Mus musculus Retinal homeobox protein Rx (Rax)

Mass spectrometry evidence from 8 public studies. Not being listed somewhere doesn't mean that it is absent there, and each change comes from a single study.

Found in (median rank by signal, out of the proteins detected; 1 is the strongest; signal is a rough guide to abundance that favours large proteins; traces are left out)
- retina  rank 2900 of 5900 (6 studies, 750 to 3200)
- neural retina  rank 3200 of 6200 (2 studies, 3100 to 3300)

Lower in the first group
- rd10 (vehicle-treated) vs normal C57BL/6J [neural retina of mice at postnatal day 18]: 1.5x (n=4)